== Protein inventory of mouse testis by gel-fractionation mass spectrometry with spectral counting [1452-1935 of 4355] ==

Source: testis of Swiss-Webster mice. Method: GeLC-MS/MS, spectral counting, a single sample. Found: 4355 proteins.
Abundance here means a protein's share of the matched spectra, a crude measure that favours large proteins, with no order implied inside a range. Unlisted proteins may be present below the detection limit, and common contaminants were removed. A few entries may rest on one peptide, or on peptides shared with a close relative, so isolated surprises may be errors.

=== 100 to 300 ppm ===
gene	protein_name
1110004F10Rik	Small acidic protein
1700026L06Rik	Uncharacterized protein C9orf9 homolog
1700029F09Rik	Uncharacterized protein C13orf27 homolog
1810007P19Rik	Organic solute carrier protein 1 isoform
2310001A20Rik	Adipocyte plasma membrane-associated protein
2310021P13Rik	Zinc finger SWIM domain-containing protein KIAA0913
2310079N02Rik	Nucleoside-triphosphatase C1orf57 homolog
2400001E08Rik	UPF0404 protein C11orf59 homolog
2400003C14Rik	IST1 homolog
2410015M20Rik	Protein QIL1
2510039O18Rik	Uncharacterized protein KIAA2013
2810407C02Rik	Selenoprotein T
2900073G15Rik	myosin light chain, regulatory B-like
4930579J09Rik	Uncharacterized protein C11orf66 homolog
4931407G18Rik	Casein-like phosphoprotein
4933407N01Rik	XTP3-transactivated gene B protein homolog
4933416C03Rik	RIKEN cDNA 4933416C03
5330417C22Rik	UPF0577 protein KIAA1324
5730508B09Rik	Uncharacterized protein C4orf32 homolog
9030607L17Rik	hypothetical protein LOC71564
A530057A03Rik	Glycerol-3-phosphate acyltransferase 2, mitochondrial
Aak1	AP2-associated protein kinase 1
Aamp	Angio-associated migratory protein
Aarsd1	Alanyl-tRNA editing protein Aarsd1
Acad8	Isobutyryl-CoA dehydrogenase, mitochondrial
Acadsb	Short/branched chain specific acyl-CoA dehydrogenase, mitochondrial
Acr	Acrosin
Acsl1	Long-chain-fatty-acid--CoA ligase 1
Actr2	Actin-related protein 2
Adam32	Disintegrin and metalloproteinase domain-containing protein 32
Add3	Gamma-adducin
Adpgk	ADP-dependent glucokinase
Aftph	Aftiphilin
Aga	N(4)-(beta-N-acetylglucosaminyl)-L-asparaginase
Agfg1	Arf-GAP domain and FG repeat-containing protein 1
Agl	amylo-1,6-glucosidase, 4-alpha-glucanotransferase
Agpat4	1-acyl-sn-glycerol-3-phosphate acyltransferase delta
Agtrap	Type-1 angiotensin II receptor-associated protein
Ahnak2	similar to KIAA2019 protein
AI314976	Uncharacterized protein C6orf130 homolog
AI848100	membrane protein CH1
Ak3	GTP:AMP phosphotransferase AK3, mitochondrial
Aldh16a1	Aldehyde dehydrogenase family 16 member A1
Amdhd2	N-acetylglucosamine-6-phosphate deacetylase
Ank2	Ankyrin-2
Ankhd1	multiple ankyrin repeats, single KH-domain homolog
Anp32a	Acidic leucine-rich nuclear phosphoprotein 32 family member A
Anp32b	Acidic leucine-rich nuclear phosphoprotein 32 family member B
Anp32e	Acidic leucine-rich nuclear phosphoprotein 32 family member E
Anpep	Aminopeptidase N
Anxa11	Annexin A11
Ap2m1	AP-2 complex subunit mu
Appl1	DCC-interacting protein 13-alpha
Aprt	Adenine phosphoribosyltransferase
Arf1	ADP-ribosylation factor 1
Arf5	ADP-ribosylation factor 5
Arf6	ADP-ribosylation factor 6
Arih2	E3 ubiquitin-protein ligase ARIH2
Arl1	ADP-ribosylation factor-like protein 1
Arl2bp	ADP-ribosylation factor-like protein 2-binding protein
Armc3	Armadillo repeat-containing protein 3
Armc8	Armadillo repeat-containing protein 8
Arpc1b	Actin-related protein 2/3 complex subunit 1B
Arpc4	Actin-related protein 2/3 complex subunit 4
Arpc5	Actin-related protein 2/3 complex subunit 5
Asb9	Ankyrin repeat and SOCS box protein 9
Ascc3	Activating signal cointegrator 1 complex subunit 3
Asl	Argininosuccinate lyase
Atad1	Outer mitochondrial transmembrane helix translocase
Atad3a	ATPase family AAA domain-containing protein 3A
Atp2b2	Plasma membrane calcium-transporting ATPase 2
Atp5c1	ATP synthase subunit gamma, mitochondrial
Atp5l	Putative uncharacterized protein
Atp6v1c1	V-type proton ATPase subunit C 1
Bax	Apoptosis regulator BAX
BC048355	Deoxyribonucleoside 5'-monophosphate N-glycosidase
Bcas3	BCAS3 microtubule associated cell migration factor
Bckdhb	2-oxoisovalerate dehydrogenase subunit beta, mitochondrial
Bhmt	Betaine--homocysteine S-methyltransferase 1
Bola2	BolA-like protein 2
Bscl2	Seipin
C2	Complement C2
Cab39	Calcium-binding protein 39
Cab39l	Calcium-binding protein 39-like
Calr3	Calreticulin-3
Capn2	Calpain-2 catalytic subunit
Carkd	Carbohydrate kinase domain-containing protein
Cav1	Caveolin-1
Cbwd1	COBW domain-containing protein 1
Cc2d1b	Coiled-coil and C2 domain-containing protein 1B
Ccdc132	Coiled-coil domain-containing protein 132
Ccdc136	Coiled-coil domain-containing protein 136
Cdc37	Hsp90 co-chaperone Cdc37
Cdh2	Cadherin-2
Cdh23	Cadherin-23
Cdk5	Cyclin-dependent kinase 5
Cdk5rap3	CDK5 regulatory subunit-associated protein 3
Cecr5	Cat eye syndrome critical region protein 5 homolog
Chchd3	MICOS complex subunit Mic19
Chid1	Chitinase domain-containing protein 1
Cirbp	Cold-inducible RNA-binding protein
Clptm1	Putative lipid scramblase CLPTM1
Cntd1	Cyclin N-terminal domain-containing protein 1
Cog4	Conserved oligomeric Golgi complex subunit 4
Comt1	Catechol O-methyltransferase
Cops8	COP9 signalosome complex subunit 8
Copz1	Coatomer subunit zeta-1
Cox6b2	Cytochrome c oxidase subunit 6B2
Cpd	Carboxypeptidase D
Csl	Citrate synthase
Csnk2b	Casein kinase II subunit beta
Cspg4	Chondroitin sulfate proteoglycan 4
Ctage5	Cutaneous T-cell lymphoma-associated antigen 5 homolog
Ctnnb1	Catenin beta-1
Ctsa	Lysosomal protective protein
Ctsb	Cathepsin B
Ctsl	Procathepsin L
D030056L22Rik	Uncharacterized protein C9orf40 homolog
Dazap1	DAZ-associated protein 1
Dbi	Acyl-CoA-binding protein
Dbnl	Drebrin-like protein
Dbt	Lipoamide acyltransferase component of branched-chain alpha-keto acid dehydrogenase complex, mitochondrial
Dci	3,2-trans-enoyl-CoA isomerase, mitochondrial
Dctn4	Dynactin subunit 4
Ddah1	N(G),N(G)-dimethylarginine dimethylaminohydrolase 1
Ddrgk1	DDRGK domain-containing protein 1
Ddx3y	ATP-dependent RNA helicase DDX3Y
Dhfr	Dihydrofolate reductase
Dhrs1	Dehydrogenase/reductase SDR family member 1
Dhrs7	Dehydrogenase/reductase SDR family member 7
Dhrs7b	Dehydrogenase/reductase SDR family member 7B
Dhx38	Putative uncharacterized protein
Dhx9	ATP-dependent RNA helicase A
Diap1	Protein diaphanous homolog 1
Dnaja4	DnaJ homolog subfamily A member 4
Dnajb1	DnaJ homolog subfamily B member 1
Dnajc2	DnaJ homolog subfamily C member 2
Dnajc8	DnaJ homolog subfamily C member 8
Dnali1	Axonemal dynein light intermediate polypeptide 1
Dnmbp	Dynamin-binding protein
Dnmt1	DNA (cytosine-5)-methyltransferase 1
Dopey2	Protein dopey-2
Dut	Deoxyuridine 5'-triphosphate nucleotidohydrolase
Eef1e1	Eukaryotic translation elongation factor 1 epsilon-1
Efcab5	EF-hand calcium-binding domain-containing protein 5
Eftud1	Elongation factor Tu GTP-binding domain-containing protein 1
Eif1a	Eukaryotic translation initiation factor 1A
Eif3f	Eukaryotic translation initiation factor 3 subunit F
Eif3k	Eukaryotic translation initiation factor 3 subunit K
Eif4b	Eukaryotic translation initiation factor 4B
Eif4e	Eukaryotic translation initiation factor 4E
Eif4h	Eukaryotic translation initiation factor 4H
Eml4	Echinoderm microtubule-associated protein-like 4
Eno3	Beta-enolase
Erap1	Endoplasmic reticulum aminopeptidase 1
Ewsr1	RNA-binding protein EWS
Exoc2	Exocyst complex component 2
Exoc5	Exocyst complex component 5
Exoc7	Exocyst complex component 7
Exoc8	Exocyst complex component 8
Faah	Fatty-acid amide hydrolase 1
Fabp3	Fatty acid-binding protein, heart
Fabp4	Fatty acid-binding protein, adipocyte
Fahd2a	Oxaloacetate tautomerase Fahd2a, mitochondrial
Fam118b	Protein FAM118B
Fam135a	Protein FAM135A
Fam169a	Soluble lamin-associated protein of 75 kDa
Fanci	Fanconi anemia group I protein homolog
Fbxw9	F-box and WD-40 domain protein 9
Fkbp5	Peptidyl-prolyl cis-trans isomerase FKBP5
Fn1	Fibronectin
Fnta	Protein farnesyltransferase/geranylgeranyltransferase type-1 subunit alpha
Gaa	Lysosomal alpha-glucosidase
Galk1	Galactokinase
Gapdhs	Glyceraldehyde-3-phosphate dehydrogenase, testis-specific
Gba2	Non-lysosomal glucosylceramidase
Gbas	Protein NipSnap homolog 2
Gca	Grancalcin
Gdi1	Rab GDP dissociation inhibitor alpha
Gfpt2	Glutamine--fructose-6-phosphate aminotransferase [isomerizing] 2
Git1	ARF GTPase-activating protein GIT1
Glmn	Glomulin
Gls	Glutaminase kidney isoform, mitochondrial
Gm10132	60S ribosomal protein L23a
Gm11230	similar to ribosomal protein
Gm13072	TRM112-like protein
Gm14231	similar to 60S ribosomal protein L9
Gm2a	Ganglioside GM2 activator
Gm364	Similar to transmembrane 9 superfamily member 2
Gm5805	similar to 40S ribosomal protein S14 isoform 1
Gm6563	Nuclear protein Hcc-1
Gm8129	similar to ribosomal protein L38
Gmfb	Glia maturation factor beta
Gnao1	Guanine nucleotide-binding protein G(o) subunit alpha
Golga1	Golgin subfamily A member 1
Golga5	Golgin subfamily A member 5
Gorasp2	Golgi reassembly-stacking protein 2
Gpx1	Glutathione peroxidase 1
Grcc10	Protein C10
Gsk3a	Glycogen synthase kinase-3 alpha
Gsta3	Glutathione S-transferase A3
Gtf2e1	General transcription factor IIE subunit 1
Gtsf1	Gametocyte-specific factor 1
Gykl1	glycerol kinase-like 1
H2-Ke6	Estradiol 17-beta-dehydrogenase 8
Hat1	Histone acetyltransferase type B catalytic subunit
Hcfc1	Host cell factor 1
Hdhd2	Haloacid dehalogenase-like hydrolase domain-containing protein 2
Hebp1	Heme-binding protein 1
Hibch	3-hydroxyisobutyryl-CoA hydrolase, mitochondrial
Hmgb3	High mobility group protein B3
Hn1	Hematological and neurological expressed 1 protein
Hnrnpa0	Heterogeneous nuclear ribonucleoprotein A0
Hnrnph2	Heterogeneous nuclear ribonucleoprotein H2
Hnrnpr	Putative uncharacterized protein
Hsd3b3	3 beta-hydroxysteroid dehydrogenase/Delta 5-->4-isomerase type 3
Hsdl1	Inactive hydroxysteroid dehydrogenase-like protein 1
Hsdl2	Hydroxysteroid dehydrogenase-like protein 2
Hspa14	Heat shock 70 kDa protein 14
Htatip2	Protein HTATIP2
Htatsf1	17S U2 SnRNP complex component HTATSF1
Iah1	Isoamyl acetate-hydrolyzing esterase 1 homolog
Idh3b	Tumor-related protein
Ift74	Intraflagellar transport protein 74 homolog
Ift81	Intraflagellar transport protein 81 homolog
Ift88	Intraflagellar transport protein 88 homolog
Il4i1	L-amino-acid oxidase
Inha	Inhibin alpha chain
Inpp5b	Type II inositol 1,4,5-trisphosphate 5-phosphatase
Inppl1	Phosphatidylinositol 3,4,5-trisphosphate 5-phosphatase 2
IPI00113617	23 kDa protein
IPI00654263	Putative uncharacterized protein
Isoc1	Isochorismatase domain-containing protein 1
Itih2	Inter-alpha-trypsin inhibitor heavy chain H2
Katnb1	Katanin p80 WD40 repeat-containing subunit B1
Kdm1	Lysine-specific histone demethylase 1
Kidins220	Kidins220 protein
Kif1b	Kinesin-like protein KIF1B
Kif27	Kinesin-like protein KIF27
Klc2	Kinesin light chain 2
Kpna6	Importin subunit alpha-7
L2hgdh	L-2-hydroxyglutarate dehydrogenase, mitochondrial
Lamp1	Lysosome-associated membrane glycoprotein 1
Larp7	La-related protein 7
Lasp1	LIM and SH3 domain protein 1
Lbr	Delta(14)-sterol reductase LBR
Lmnb1	Lamin-B1
Lnp	Protein lunapark
LOC100039215	Translin-associated protein X
LOC100045958	Transcriptional activator protein Pur-alpha
LOC100046213	Histone H2B type 1-F/J/L
LOC100046684	ES1 protein homolog, mitochondrial
LOC100047603	Disks large homolog 1
LOC100048066	THUMP domain-containing protein 1
LOC100048397	Ras-related protein Rap-1b
LOC677317	hypothetical protein isoform 4
Lpcat3	Lysophospholipid acyltransferase 5
Lrrc40	Leucine-rich repeat-containing protein 40
Lsm12	Protein LSM12
Lum	Lumican
Lyar	Cell growth-regulating nucleolar protein
Lyst	Lysosomal-trafficking regulator
Lzic	Protein LZIC
Mad2l1	Mitotic spindle assembly checkpoint protein MAD2A
Maged2	
Man2a2	Alpha-mannosidase 2x
Map2k4	Dual specificity mitogen-activated protein kinase kinase 4
Mapk9	Mitogen-activated protein kinase 9
Mapre3	Microtubule-associated protein RP/EB family member 3
March5	E3 ubiquitin-protein ligase MARCH5
mCG_130059	60S ribosomal protein L22
Mgea5	Bifunctional protein NCOAT
Mgst1	Microsomal glutathione S-transferase 1
Mllt10	Protein AF-10
Mms19	MMS19 nucleotide excision repair protein homolog
Mov10l1	RNA helicase Mov10l1
Mpst	3-mercaptopyruvate sulfurtransferase
Mtmr6	Phosphatidylinositol-3,5-bisphosphate 3-phosphatase MTMR6
Mtmr9	Myotubularin-related protein 9
Mtr	Methionine synthase
Mvp	Major vault protein
Napg	Gamma-soluble NSF attachment protein
Ncln	BOS complex subunit NCLN
Ncor1	Nuclear receptor corepressor 1
Ncstn	Nicastrin
Ndrg3	Protein NDRG3
Ndufa12	NADH dehydrogenase [ubiquinone] 1 alpha subcomplex subunit 12
Ndufaf2	NADH dehydrogenase [ubiquinone] 1 alpha subcomplex assembly factor 2
Ndufb5	NADH dehydrogenase [ubiquinone] 1 beta subcomplex subunit 5, mitochondrial
Ndufb9	NADH dehydrogenase [ubiquinone] 1 beta subcomplex subunit 9
Ndufc2	NADH dehydrogenase [ubiquinone] 1 subunit C2
Ndufs6	NADH dehydrogenase [ubiquinone] iron-sulfur protein 6, mitochondrial
Nedd8	Ubiquitin-like protein NEDD8
Nfatc2ip	NFATC2-interacting protein
Nipsnap3a	Protein NipSnap homolog 3A
Nphp1	Nephrocystin-1
Npr1	Atrial natriuretic peptide receptor 1
Nudcd1	NudC domain-containing protein 1
Nudcd3	NudC domain-containing protein 3
Nudt2	Bis(5'-nucleosyl)-tetraphosphatase [asymmetrical]
Nup153	Nuclear pore complex protein Nup153
Os9	Protein OS-9
Osbpl8	Oxysterol-binding protein-related protein 8
Oxct2b	Succinyl-CoA:3-ketoacid coenzyme A transferase 2B, mitochondrial
Pabpc3	Putative uncharacterized protein
Paip1	Polyadenylate-binding protein-interacting protein 1
Pak2	Serine/threonine-protein kinase PAK 2
Pank4	4'-phosphopantetheine phosphatase
Pccb	Propionyl-CoA carboxylase beta chain, mitochondrial
Pcyt2	Ethanolamine-phosphate cytidylyltransferase
Pdap1	28 kDa heat- and acid-stable phosphoprotein
Pdcd6	Programmed cell death protein 6
Pde6d	Retinal rod rhodopsin-sensitive cGMP 3',5'-cyclic phosphodiesterase subunit delta
Pdhx	Pyruvate dehydrogenase protein X component, mitochondrial
Pdk3	[Pyruvate dehydrogenase (acetyl-transferring)] kinase isozyme 3, mitochondrial
Pdxk	Pyridoxal kinase
Pelp1	Proline-, glutamic acid- and leucine-rich protein 1
Pex14	Peroxisomal membrane protein PEX14
Pex6	Peroxisomal ATPase PEX6
Pfdn4	prefoldin 4 isoform 1
Pfn2	Profilin-2
Pgcp	Plasma glutamate carboxypeptidase
Phospho2	Pyridoxal phosphate phosphatase PHOSPHO2
Pik3c2a	Phosphatidylinositol 4-phosphate 3-kinase C2 domain-containing subunit alpha
Pitpna	Phosphatidylinositol transfer protein alpha isoform
Pkn1	Serine/threonine-protein kinase N1
Pkn2	Serine/threonine-protein kinase N2
Plekhg4	pleckstrin homology domain containing, family G (with RhoGef domain) member 4
Ppp2r5c	Serine/threonine-protein phosphatase 2A 56 kDa regulatory subunit gamma isoform
Ppp3r2	Calcineurin subunit B type 2
Ppp4c	Serine/threonine-protein phosphatase 4 catalytic subunit
Ppp4r2	Serine/threonine-protein phosphatase 4 regulatory subunit 2
Prkar2b	cAMP-dependent protein kinase type II-beta regulatory subunit
Prpsap2	Phosphoribosyl pyrophosphate synthase-associated protein 2
Psma7	Proteasome subunit alpha type-7
Psmd5	26S proteasome non-ATPase regulatory subunit 5
Psmd8	26S proteasome non-ATPase regulatory subunit 8
Pspc1	Paraspeckle component 1
Ptges2	Prostaglandin E synthase 2
Ptgr2	Prostaglandin reductase 2
Ptpdc1	Protein tyrosine phosphatase domain-containing protein 1
Ptpn1	Tyrosine-protein phosphatase non-receptor type 1
Ptpn11	Tyrosine-protein phosphatase non-receptor type 11
Ptrf	Polymerase I and transcript release factor
Ptrh2	Peptidyl-tRNA hydrolase 2, mitochondrial
Rab21	Ras-related protein Rab-21
Rab31	Ras-related protein Rab-31
Rab3b	Ras-related protein Rab-3B
Rab4b	Ras-related protein Rab-4B
Rab5b	Ras-related protein Rab-5B
Rabgap1l	Rab GTPase-activating protein 1-like
Rac1	Ras-related C3 botulinum toxin substrate 1
Rad23a	UV excision repair protein RAD23 homolog A
Ranbp3	Ran-binding protein 3
Rbbp7	Histone-binding protein RBBP7
Rbbp9	Serine hydrolase RBBP9
Rbm3	RNA-binding protein 3
Reep5	Receptor expression-enhancing protein 5
Rexo2	Oligoribonuclease, mitochondrial
Rhog	Rho-related GTP-binding protein RhoG
Rictor	Rapamycin-insensitive companion of mTOR
Rimbp3	RIMS-binding protein 3
Rnf123	E3 ubiquitin-protein ligase RNF123
Rnf20	E3 ubiquitin-protein ligase BRE1A
Rpa2	Replication protein A 32 kDa subunit
Rpa3	Replication protein A 14 kDa subunit
Rpap1	RNA polymerase II-associated protein 1
Rpap3	RNA polymerase II-associated protein 3
Rpl12	Large ribosomal subunit protein uL11
Rpl18	Large ribosomal subunit protein eL18
Rpl18a	Large ribosomal subunit protein eL20
Rpl26	Large ribosomal subunit protein uL24
Rprd2	Regulation of nuclear pre-mRNA domain-containing protein 2
Rps10	Small ribosomal subunit protein eS10
Rps11	Small ribosomal subunit protein uS17
Rps14	Small ribosomal subunit protein uS11
Rps23	Small ribosomal subunit protein uS12
Rps3a	Small ribosomal subunit protein eS1
Rps4x	Small ribosomal subunit protein eS4
Rps6ka3	Ribosomal protein S6 kinase alpha-3
Rsph9	Radial spoke head protein 9 homolog
Rtcd1	RNA 3'-terminal phosphate cyclase
Samhd1	Deoxynucleoside triphosphate triphosphohydrolase SAMHD1
Samm50	Sorting and assembly machinery component 50 homolog
Saps1	Serine/threonine-protein phosphatase 6 regulatory subunit 1
Scamp1	Secretory carrier-associated membrane protein 1
Scrn1	Secernin-1
Sdccag1	Serologically defined colon cancer antigen 1 homolog
Sdf4	45 kDa calcium-binding protein
Sdr39u1	Epimerase family protein SDR39U1
Sec24a	Protein transport protein Sec24A
Sec63	Translocation protein SEC63 homolog
Sept7	cell division cycle 10 homolog
Serpina1b	Alpha-1-antitrypsin 1-2
Serpinb1a	Leukocyte elastase inhibitor A
Setd1a	Histone-lysine N-methyltransferase SETD1A
Sfxn1	Sideroflexin-1
Sgta	Small glutamine-rich tetratricopeptide repeat-containing protein alpha
Sh3glb1	Endophilin-B1
Skiv2l2	Superkiller viralicidic activity 2-like 2
Slc25a12	Electrogenic aspartate/glutamate antiporter SLC25A12, mitochondrial
Smarca5	SWI/SNF-related matrix-associated actin-dependent regulator of chromatin subfamily A member 5
Smarcc1	SWI/SNF complex subunit SMARCC1
Smc3	Structural maintenance of chromosomes protein 3
Smek1	Serine/threonine-protein phosphatase 4 regulatory subunit 3A
Smg6	Telomerase-binding protein EST1A
Snx1	Sorting nexin-1
Soat1	Sterol O-acyltransferase 1
Spaca1	Sperm acrosome membrane-associated protein 1
Spaca3	Sperm acrosome membrane-associated protein 3
Spag4	Sperm-associated antigen 4 protein
Sparc	SPARC
Spata20	Spermatogenesis-associated protein 20
Spesp1	Sperm equatorial segment protein 1
Srprb	Signal recognition particle receptor subunit beta
Ssbp1	Single-stranded DNA-binding protein, mitochondrial
Stat1	Signal transducer and activator of transcription 1
Stom	Stomatin
Stoml2	Stomatin-like protein 2, mitochondrial
Strn	Striatin
Tax1bp1	Tax1-binding protein 1 homolog
Tbc1d5	TBC1 domain family member 5
Tbpl1	TATA box-binding protein-like 1
Tcam1	testicular cell adhesion molecule 1
Tecpr1	Tectonin beta-propeller repeat-containing protein 1
Tex2	Testis-expressed protein 2
Tfg	Trk-fused
Tgm2	Protein-glutamine gamma-glutamyltransferase 2
Th1l	Negative elongation factor D
Thnsl1	Threonine synthase-like 1
Thumpd3	tRNA (guanine(6)-N(2))-methyltransferase THUMP3
Tiprl	TIP41-like protein
Tmem205	Transmembrane protein 205
Tmem33	Transmembrane protein 33
Tmem35	Transmembrane protein 35
Tmx1	Thioredoxin-related transmembrane protein 1
Tom1	Target of Myb1 membrane trafficking protein
Tomm22	Mitochondrial import receptor subunit TOM22 homolog
Tpmt	Thiopurine S-methyltransferase
Trafd1	TRAF-type zinc finger domain-containing protein 1
Trappc6b	Trafficking protein particle complex subunit 6B
Trnt1	CCA tRNA nucleotidyltransferase 1, mitochondrial
Trpd52l3	protein kinase NYD-SP25
Tsx	Testis-specific protein TSX
Ttc21a	Tetratricopeptide repeat protein 21A
Ttc26	Tetratricopeptide repeat protein 26
Ttc27	Tetratricopeptide repeat protein 27
Ttc30b	Tetratricopeptide repeat protein 30B
Tubb6	Tubulin beta-6 chain
Tusc3	Dolichyl-diphosphooligosaccharide--protein glycosyltransferase subunit TUSC3
Ube2m	NEDD8-conjugating enzyme Ubc12
Ube2v2	Ubiquitin-conjugating enzyme E2 variant 2
Ubl4	Ubiquitin-like protein 4A
Ubr3	E3 ubiquitin-protein ligase UBR3
Ubxn4	UBX domain-containing protein 4
Uchl4	Ubiquitin carboxyl-terminal hydrolase isozyme L4
Ufd1l	Putative uncharacterized protein
Ugp2	UTP--glucose-1-phosphate uridylyltransferase
Uhrf1bp1l	UHRF1-binding protein 1-like
Umps	Uridine 5'-monophosphate synthase
Usp40	Ubiquitin carboxyl-terminal hydrolase 40
Usp9y	Ubiquitin carboxyl-terminal hydrolase 9Y
Vps11	Vacuolar protein sorting-associated protein 11 homolog
Vps18	Vacuolar protein sorting-associated protein 18 homolog
Vps4b	Vacuolar protein sorting-associated protein 4B
Vps53	Vacuolar protein sorting-associated protein 53 homolog
Wapal	Wings apart-like protein homolog
Wdhd1	WD repeat and HMG-box DNA-binding protein 1
Wdr26	WD repeat-containing protein 26
Wdr34	WD repeat domain 34
Wdr37	WD repeat-containing protein 37
Wdr42a	WD repeat-containing protein 42A
Wdr60	WD repeat-containing protein 60
Wdr61	WD repeat-containing protein 61
Wdr66	Putative uncharacterized protein
Wnk3	Serine/threonine-protein kinase WNK3
Wwc2	Protein WWC2
Xdh	Xanthine dehydrogenase/oxidase
Xpo4	Exportin-4
Xpo6	Exportin-6
Xrcc6	X-ray repair cross-complementing protein 6
Ythdc2	3'-5' RNA helicase YTHDC2
Ywhah	14-3-3 protein eta
Zadh2	Zinc-binding alcohol dehydrogenase domain-containing protein 2